Title: CN hydrolase domain-containing protein (NIT1), Cavia porcellus

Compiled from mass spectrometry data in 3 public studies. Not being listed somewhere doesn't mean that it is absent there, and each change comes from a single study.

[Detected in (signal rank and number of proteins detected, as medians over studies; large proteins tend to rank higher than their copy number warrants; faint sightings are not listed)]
choroid | no. 1800 of 6700 (1 study)
retina | no. 1900 of 6600 (1 study)
cochlea | no. 890 of 1300 (1 study)
sclera | no. 2400 of 6100 (1 study)

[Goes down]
aortic constriction plus isoproterenol heart failure vs sham control — left ventricle free wall of guinea pig hearts — 1.4-fold (n=4)